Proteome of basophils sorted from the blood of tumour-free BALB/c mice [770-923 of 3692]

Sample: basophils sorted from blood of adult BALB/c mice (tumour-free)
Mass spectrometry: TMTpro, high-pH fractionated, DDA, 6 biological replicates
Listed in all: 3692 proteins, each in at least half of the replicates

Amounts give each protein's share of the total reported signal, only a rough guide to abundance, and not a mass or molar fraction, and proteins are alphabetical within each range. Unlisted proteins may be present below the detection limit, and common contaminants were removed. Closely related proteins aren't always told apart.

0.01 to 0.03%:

| gene name | protein id | description |
| --- | --- | --- |
| Abr | A0A571BG95 | Active breakpoint cluster region-related protein |
| Actn1 | Q7TPR4 | Alpha-actinin-1 |
| Ak3 | Q9WTP7 | GTP:AMP phosphotransferase AK3, mitochondrial |
| Anxa4 | P97429 | Annexin A4 |
| Anxa7 | A0A2C9F2D2 | Annexin |
| Ap1g1 | Q8CBB7 | AP-1 complex subunit gamma |
| Api5 | O35841 | Apoptosis inhibitor 5 |
| Arhgap1 | A2AH25 | Rho GTPase activating protein 1 |
| Atl3 | Q91YH5 | Atlastin-3 |
| Atp11b | Q6DFW5 | Phospholipid-transporting ATPase IF |
| Atp5pd | Q9DCX2 | ATP synthase peripheral stalk subunit d, mitochondrial |
| Atp6v1b2 | P62814 | V-type proton ATPase subunit B, brain isoform |
| Atp6v1e1 | P50518 | V-type proton ATPase subunit E 1 |
| Banf1 | O54962 | Barrier-to-autointegration factor |
| Bclaf1 | Q8K019 | Bcl-2-associated transcription factor 1 |
| Bpgm | P15327 | Bisphosphoglycerate mutase |
| Brd4 | Q3UH70 | Bromodomain containing 4 |
| Btk | P35991 | Tyrosine-protein kinase BTK |
| Calu | Q6XLQ8 | Calumenin |
| Cbx1 | P83917 | Chromobox protein homolog 1 |
| Ccl9 | P51670 | C-C motif chemokine 9 |
| Cherp | G5E8I8 | Calcium homeostasis endoplasmic reticulum protein |
| Ckap4 | Q8BMK4 | Cytoskeleton-associated protein 4 |
| Cmpk1 | A0A0R4J093 | UMP-CMP kinase |
| Cpne2 | P59108 | Copine-2 |
| Cpne3 | Q8BT60 | Copine-3 |
| Cpt1a | P97742 | Carnitine O-palmitoyltransferase 1, liver isoform |
| Creg1 | O88668 | Protein CREG1 |
| Crlf3 | Q9Z2L7 | Cytokine receptor-like factor 3 |
| Ctsz | Q9WUU7 | Cathepsin Z |
| Cul5 | G3X914 | Cullin-5 |
| Dkc1 | Q9ESX5 | H/ACA ribonucleoprotein complex subunit DKC1 |
| Dmtn | Q9WV69 | Dematin |
| Dnpep | Q3TVK3 | Aspartyl aminopeptidase |
| Dock10 | Q8BZN6 | Dedicator of cytokinesis protein 10 |
| Dync1li1 | Q8R1Q8 | Cytoplasmic dynein 1 light intermediate chain 1 |
| Echs1 | Q8BH95 | Enoyl-CoA hydratase, mitochondrial |
| Ehd1 | Q9WVK4 | EH domain-containing protein 1 |
| Eif3b | Q8JZQ9 | Eukaryotic translation initiation factor 3 subunit B |
| Eif3e | P60229 | Eukaryotic translation initiation factor 3 subunit E |
| Eif3i | Q9QZD9 | Eukaryotic translation initiation factor 3 subunit I |
| Eif3l | Q8QZY1 | Eukaryotic translation initiation factor 3 subunit L |
| Erap1 | Q9EQH2 | Endoplasmic reticulum aminopeptidase 1 |
| Esyt2 | Q3TZZ7 | Extended synaptotagmin-2 |
| Ewsr1 | Q5SUS9 | RNA-binding protein EWS |
| F13a1 | Q8BH61 | Coagulation factor XIII A chain |
| Fnbp1 | Q80TY0 | Formin-binding protein 1 |
| Galns | Q571E4 | N-acetylgalactosamine-6-sulfatase |
| Gars1 | Q9CZD3 | Glycine--tRNA ligase |
| Gda | Q9R111 | Guanine deaminase |
| Glod4 | Q9CPV4 | Glyoxalase domain-containing protein 4 |
| Glyr1 | D3YYT1 | Cytokine-like nuclear factor N-PAC |
| Gnai3 | Q9DC51 | Guanine nucleotide-binding protein G(i) subunit alpha-3 |
| Gpx4 | O70325 | Phospholipid hydroperoxide glutathione peroxidase GPX4 |
| Gstm1 | P10649 | Glutathione S-transferase Mu 1 |
| Hars1 | Q61035 | Histidine--tRNA ligase, cytoplasmic |
| Hsd17b11 | Q9EQ06 | Estradiol 17-beta-dehydrogenase 11 |
| Hspa2 | P17156 | Heat shock-related 70 kDa protein 2 |
| Iars1 | Q8BU30 | Isoleucine--tRNA ligase, cytoplasmic |
| Ifi47 | Q61635 | GTP-binding protein |
| Ikzf1 | G5E8H3 | IKAROS family zinc finger 1 |
| Inpp5b | Q8K337 | Type II inositol 1,4,5-trisphosphate 5-phosphatase |
| Lamp1 | P11438 | Lysosome-associated membrane glycoprotein 1 |
| Lamp2 | P17047 | Lysosome-associated membrane glycoprotein 2 |
| Lgals9 | G3X9T7 | Galectin |
| Limd2 | Q8BGB5 | LIM domain-containing protein 2 |
| Lman1 | Q9D0F3 | Protein ERGIC-53 |
| Lman2 | Q9DBH5 | Vesicular integral-membrane protein VIP36 |
| Lrrc59 | Q922Q8 | Leucine-rich repeat-containing protein 59 |
| Macf1 | B1ARU4 | Actin cross-linking family 7 |
| Magohb | A0A023T778 | Mago homolog B, exon junction complex core component |
| Mapk14 | P47811 | Mitogen-activated protein kinase 14 |
| Mbnl1 | A0A0A6YVV8 | Muscleblind like splicing regulator 1 |
| Mesd | Q9ERE7 | LRP chaperone MESD |
| Mogs | Q80UM7 | Mannosyl-oligosaccharide glucosidase |
| Myo18a | E9QAX2 | Myosin XVIIIA |
| Myo1d | Q5SYD0 | Unconventional myosin-Id |
| Naglu | O88325 | Alpha-N-acetylglucosaminidase |
| Nap1l4 | B7ZNL2 | Nap1l4 protein |
| Nop58 | Q6DFW4 | Nucleolar protein 58 |
| Nucks1 | Q80XU3 | Nuclear ubiquitous casein and cyclin-dependent kinase substrate 1 |
| Nudc | O35685 | Nuclear migration protein nudC |
| Nup205 | A0A0J9YUD5 | Nucleoporin 205 |
| Ostf1 | Q62422 | Osteoclast-stimulating factor 1 |
| Padi4 | Q9Z183 | Protein-arginine deiminase type-4 |
| Pcbp2 | Q61990 | Poly(rC)-binding protein 2 |
| Pdap1 | Q3UHX2 | 28 kDa heat- and acid-stable phosphoprotein |
| Pdcd10 | Q8VE70 | Programmed cell death protein 10 |
| Pdhb | Q9D051 | Pyruvate dehydrogenase E1 component subunit beta, mitochondrial |
| Pgm1 | Q9D0F9 | Phosphoglucomutase-1 |
| Pmm2 | Q9Z2M7 | Phosphomannomutase 2 |
| Pnkp | G5E8N7 | Bifunctional polynucleotide phosphatase/kinase |
| Ppif | Q99KR7 | Peptidyl-prolyl cis-trans isomerase F, mitochondrial |
| Ppil1 | Q9D0W5 | Peptidyl-prolyl cis-trans isomerase-like 1 |
| Ppp1r7 | Q3UM45 | Protein phosphatase 1 regulatory subunit 7 |
| Ppp2cb | P62715 | Serine/threonine-protein phosphatase 2A catalytic subunit beta isoform |
| Prep | Q9QUR6 | Prolyl endopeptidase |
| Prmt1 | Q9JIF0 | Protein arginine N-methyltransferase 1 |
| Prpf40a | A0A6Q6PUT5 | Pre-mRNA-processing factor 40 homolog A |
| Prpf6 | Q91YR7 | Pre-mRNA-processing factor 6 |
| Psmb1 | O09061 | Proteasome subunit beta type-1 |
| Psmd13 | Q9WVJ2 | 26S proteasome non-ATPase regulatory subunit 13 |
| Psmd14 | O35593 | 26S proteasome non-ATPase regulatory subunit 14 |
| Psmd4 | O35226 | 26S proteasome non-ATPase regulatory subunit 4 |
| Psmd8 | Q9CX56 | 26S proteasome non-ATPase regulatory subunit 8 |
| Ptbp3 | G3UXA6 | Polypyrimidine tract-binding protein 3 |
| Puf60 | Q3UEB3 | Poly(U)-binding-splicing factor PUF60 |
| Pygb | Q8CI94 | Glycogen phosphorylase, brain form |
| Rab1b | A0A494B945 | small monomeric GTPase |
| Rab8a | P55258 | Ras-related protein Rab-8A |
| Rad23b | P54728 | UV excision repair protein RAD23 homolog B |
| Rbm39 | Q8VH51 | RNA-binding protein 39 |
| Rcc1 | Q6PFB2 | Regulator of chromosome condensation |
| Rgs18 | Q99PG4 | Regulator of G-protein signaling 18 |
| Rhd | A0A0R4J0A2 | Blood group Rh(D) polypeptide |
| Rpl34 | Q9D1R9 | Large ribosomal subunit protein eL34 |
| Rpl35a | O55142 | Large ribosomal subunit protein eL33 |
| Rpl37 | Q9D823 | Large ribosomal subunit protein eL37 |
| Rps6ka5 | Q8C050 | Ribosomal protein S6 kinase alpha-5 |
| Rsu1 | Q01730 | Ras suppressor protein 1 |
| Sacm1l | A0A5F8MPK9 | Phosphatidylinositol-3-phosphatase SAC1 |
| Sarnp | Q9D1J3 | SAP domain-containing ribonucleoprotein |
| Serpine2 | Q07235 | Glia-derived nexin |
| Sf1 | Q64213 | Splicing factor 1 |
| Slk | O54988 | STE20-like serine/threonine-protein kinase |
| Slpi | P97430 | Antileukoproteinase |
| Smc4 | Q8CG47 | Structural maintenance of chromosomes protein 4 |
| Smchd1 | Q6P5D8 | Structural maintenance of chromosomes flexible hinge domain-containing protein 1 |
| Snrnp40 | Q6PE01 | U5 small nuclear ribonucleoprotein 40 kDa protein |
| Snrpd2 | P62317 | Small nuclear ribonucleoprotein Sm D2 |
| Sp100 | Q8C405 | Nuclear antigen Sp100 |
| Sp110 | Q8BVK9 | Sp110 nuclear body protein |
| Srrm2 | Q8BTI8 | Serine/arginine repetitive matrix protein 2 |
| Srsf5 | Q9D8S5 | Serine/arginine-rich splicing factor 5 |
| Stag2 | A2AFF6 | Cohesin subunit SA |
| Sumo3 | G3UZA7 | Small ubiquitin-related modifier |
| Taok3 | Q8BYC6 | Serine/threonine-protein kinase TAO3 |
| Tap1 | P21958 | Antigen peptide transporter 1 |
| Tbca | P48428 | Tubulin-specific chaperone A |
| Tnfaip8l2 | Q9D8Y7 | Tumor necrosis factor alpha-induced protein 8-like protein 2 |
| Tpm1 | F8WID5 | Tropomyosin 1, alpha |
| Tpt1 | P63028 | Translationally-controlled tumor protein |
| Trip12 | G5E870 | E3 ubiquitin-protein ligase TRIP12 |
| U2af1 | Q9D883 | Splicing factor U2AF 35 kDa subunit |
| Ube2m | P61082 | NEDD8-conjugating enzyme Ubc12 |
| Ube2n | P61089 | Ubiquitin-conjugating enzyme E2 N |
| Ubtf | P25976 | Nucleolar transcription factor 1 |
| Ugp2 | Q91ZJ5 | UTP--glucose-1-phosphate uridylyltransferase |
| Unc13d | B2RUP2 | Protein unc-13 homolog D |
| Unkl | Q5FWH2 | Putative E3 ubiquitin-protein ligase UNKL |
| Uso1 | Q9Z1Z0 | General vesicular transport factor p115 |
| Vdac3 | Q60931 | Non-selective voltage-gated ion channel VDAC3 |
| Wdr5 | P61965 | WD repeat-containing protein 5 |
| Wdr82 | Q8BFQ4 | WD repeat-containing protein 82 |